SOCS1 (Suppressor of cytokine signaling 1) in Homo sapiens

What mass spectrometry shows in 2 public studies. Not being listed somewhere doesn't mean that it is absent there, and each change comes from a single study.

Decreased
* H9 human embryonic stem cells differentiating into induced neurons by NGN2 induction; day 1 vs day 0 of neuronal differentiation: 2.6-fold (n=2)
* H9 human embryonic stem cells differentiating into induced neurons by NGN2 induction; day 2 vs day 0 of neuronal differentiation: 3.2-fold (n=2)
* H9 human embryonic stem cells differentiating into induced neurons by NGN2 induction; day 4 vs day 0 of neuronal differentiation: 4.8-fold (n=2)
* H9 human embryonic stem cells differentiating into induced neurons by NGN2 induction; day 6 vs day 0 of neuronal differentiation: 6.7-fold (n=2); this study has 3 more such comparisons

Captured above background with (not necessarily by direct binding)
* anti-FLAG pull-downs from human HCT116 cells; FLAG-SOCS1 pull-down vs empty vector pull-down: 12-fold (n=6)
* anti-FLAG pull-downs from human HKE3 cells; FLAG-SOCS1 pull-down vs empty vector pull-down: 13-fold (n=6)